## PDCD10 and GCKIII kinases-associated protein 1 (PGCKA1) in Homo sapiens

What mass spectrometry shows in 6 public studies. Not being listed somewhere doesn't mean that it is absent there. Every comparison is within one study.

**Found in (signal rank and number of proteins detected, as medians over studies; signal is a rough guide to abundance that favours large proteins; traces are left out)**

* colon organoids [no. 3100 of 6800 (1 study)]
* MCF7 and T47D cells [no. 4500 of 7400 (1 study)]

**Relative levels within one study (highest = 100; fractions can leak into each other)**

* T47D cells 100, HCC1419 cells 38, HCC1143 cells 32, MCF7 cells 29, down to CAL-51 cells 21
* SUM185PE cells 100, MDA-MB-453 cells 71, HCC1937 cells 57, HCC1599 cells 54, down to MDA-MB-231 cells 42
* 697 cells 100, ALL-PO cells 15, LC4-1 cells 14, PEER cells 13, down to SUP-B15 cells 7

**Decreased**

* human MCF7 breast cancer cells | long-term estrogen-deprived (LTED) vs parental, both serum-starved and unstimulated | quantified only in parental 0 min (n=3)